Title: Rattus norvegicus Heat shock transcription factor 5 (Hsf5)

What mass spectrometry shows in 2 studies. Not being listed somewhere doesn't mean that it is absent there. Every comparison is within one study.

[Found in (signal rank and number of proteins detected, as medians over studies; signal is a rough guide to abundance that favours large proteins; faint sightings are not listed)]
* spermatocytes: no. 740 of 4300 (1 study)
* spermatids: no. 1000 of 4200 (1 study)
* testis: no. 3100 of 5600 (1 study)